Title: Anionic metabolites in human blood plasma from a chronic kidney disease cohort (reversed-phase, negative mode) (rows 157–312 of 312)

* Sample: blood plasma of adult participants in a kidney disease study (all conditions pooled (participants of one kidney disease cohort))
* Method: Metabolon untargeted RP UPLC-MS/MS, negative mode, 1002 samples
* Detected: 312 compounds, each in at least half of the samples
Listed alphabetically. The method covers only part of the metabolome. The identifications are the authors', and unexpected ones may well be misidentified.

Glycolithocholic acid sulfate (tentative): detected in 996 of 1002; Glycoursodeoxycholic acid: detected in 988 of 1002; Guanosine: detected in 529 of 1002; Hexadecanedioic acid; Hexanoylglutamine: detected in 987 of 1002; Hexanoylglycine: detected in 812 of 1002; Hippuric acid; Histidine; Histidylalanine: detected in 995 of 1002; Homovanillic acid: detected in 792 of 1002; Hydroquinone sulfate: detected in 934 of 1002; Hyocholic acid: detected in 815 of 1002; Hypoxanthine: detected in 999 of 1002; Indole-3-carboxylic acid: detected in 942 of 1002; Indoleacetic acid; Indoleacetylglutamine: detected in 972 of 1002; Indolelactic acid; Indolepropionic acid: detected in 983 of 1002; Indolepropionylglycine: detected in 515 of 1002.
Indoxyl sulfate; Inosine: detected in 999 of 1002; Isobutyrylglycine: detected in 737 of 1002; Isoeugenol sulfate: detected in 614 of 1002; Isoursodeoxycholic acid: detected in 989 of 1002; Isovaleric acid: detected in 958 of 1002; Isovalerylglycine: detected in 975 of 1002; Kynurenic acid; Leukotriene B4; Leukotriene B5: detected in 972 of 1002; Linoleic acid; Linoleoyl ethanolamide: detected in 960 of 1002; LPA 16:0; LPA 16:1 (tentative): detected in 905 of 1002; LPA 18:0: detected in 803 of 1002; LPA 18:1: detected in 849 of 1002; LPA 18:2 (tentative); LPA 20:4; LPC 16:0 (tentative).
LPE 18:0 (tentative); LPG 16:0 (tentative): detected in 687 of 1002; LPG 18:0: detected in 757 of 1002; LPG 18:2 (tentative): detected in 764 of 1002; LPI 16:0: detected in 998 of 1002; LPI 18:0; LPI 18:1 (tentative): detected in 998 of 1002; LPI 18:2 (tentative): detected in 999 of 1002; LPI 20:4 (tentative); Malic acid; Methyl 4-hydroxybenzoate sulfate: detected in 987 of 1002; Methyl glucopyranoside: detected in 932 of 1002; MG 14:0: detected in 998 of 1002; MG 15:0: detected in 978 of 1002; MG 16:0; MG 16:1 (tentative); MG 17:0: detected in 932 of 1002; MG 18:1; MG 18:2.
MG 18:3: detected in 985 of 1002; MG 20:2: detected in 990 of 1002; MG 20:3: detected in 986 of 1002; MG 20:4; MG 22:6: detected in 994 of 1002; MG 22:6 (tentative): detected in 671 of 1002; Myristic acid; N-Acetyl-beta-alanine: detected in 995 of 1002; N-Acetylalliin: detected in 735 of 1002; N-Acetylcarnosine: detected in 999 of 1002; N-Acetylcitrulline: detected in 998 of 1002; N-Acetylisoleucine: detected in 990 of 1002; N-Acetylkynurenine: detected in 690 of 1002; N-Acetylleucine: detected in 999 of 1002; N-Acetylmethionine: detected in 975 of 1002; N-Acetylphenylalanine: detected in 999 of 1002; N-Acetyltaurine; N-Acetylthreonine: detected in 997 of 1002; N-Acetyltryptophan: detected in 917 of 1002.
N-Acetyltyrosine: detected in 861 of 1002; N-Acetylvaline; N-delta-Acetylornithine; N-Formylanthranilic acid: detected in 992 of 1002; N-Formylmethionine; N-Formylphenylalanine: detected in 920 of 1002; N-Oleoylserine: detected in 933 of 1002; N-Oleoyltaurine: detected in 781 of 1002; N-Palmitoylglycine: detected in 961 of 1002; N-Stearoyltaurine: detected in 704 of 1002; N1-Methyl-2-pyridone-5-carboxamide; N2,N5-Diacetylornithine: detected in 991 of 1002; N6-Acetyllysine; N6-Carbamoylthreonyladenosine; N6-Succinyladenosine: detected in 991 of 1002; Nonadecanoic acid; Nonanoic acid: detected in 962 of 1002; o-Cresol sulfate: detected in 993 of 1002; O-Methylcatechol sulfate: detected in 999 of 1002.
O-Sulfotyrosine; Octadecanedioic acid: detected in 927 of 1002; Oleic acid or Vaccenic acid; Oleoyl ethanolamide: detected in 999 of 1002; Oxalic acid; p-Cresol glucuronide (tentative): detected in 991 of 1002; p-Cresol sulfate; Palmitic acid; Palmitoleic acid; Palmitoyl ethanolamide: detected in 999 of 1002; Pantothenic acid; Paraxanthine: detected in 800 of 1002; Pentadecanoic acid; Perfluorooctanesulfonic acid; Phe-Gly: detected in 527 of 1002; Phenol sulfate; Phenylacetic acid: detected in 784 of 1002; Phenylacetylglutamic acid: detected in 956 of 1002; Phenylacetylglutamine.
Phenyllactic acid; Pregnane steroid monosulfate (tentative); Pregnanediol-3-glucuronide: detected in 985 of 1002; Pregnenediol disulfate (tentative); Pregnenolone sulfate: detected in 972 of 1002; Propionylglycine: detected in 931 of 1002; Propyl 4-hydroxybenzoate sulfate: detected in 612 of 1002; Pseudouridine; Pyroglutamic acid; Pyrraline: detected in 921 of 1002; S-Adenosylhomocysteine: detected in 999 of 1002; S-Methylcysteine; Salicyluric acid: detected in 939 of 1002; Salicyluric acid glucuronide (tentative): detected in 846 of 1002; Sebacic acid: detected in 994 of 1002; Stearic acid; Stearidonic acid: detected in 998 of 1002; Suberic acid: detected in 990 of 1002; Sulfate (tentative).
Tartaric acid: detected in 584 of 1002; Tartronic acid: detected in 996 of 1002; Taurochenodeoxycholic acid: detected in 990 of 1002; Taurocholenate sulfate: detected in 999 of 1002; Taurocholic acid: detected in 903 of 1002; Taurodeoxycholic acid: detected in 791 of 1002; Taurolithocholic acid 3-sulfate: detected in 975 of 1002; Tauromuricholic acid: detected in 546 of 1002; Tetradecanedioic acid: detected in 971 of 1002; Theophylline: detected in 829 of 1002; Threonylphenylalanine: detected in 802 of 1002; Thymol sulfate: detected in 975 of 1002; Thyroxine: detected in 997 of 1002; Tyramine O-sulfate: detected in 905 of 1002; Umbelliferone sulfate: detected in 896 of 1002; Undecanedioic acid: detected in 985 of 1002; Uric acid; Uridine; Ursodeoxycholic acid: detected in 788 of 1002.
Vanillactic acid: detected in 989 of 1002; Vanillylmandelic acid: detected in 997 of 1002; Xanthosine: detected in 938 of 1002; Xanthurenic acid: detected in 783 of 1002.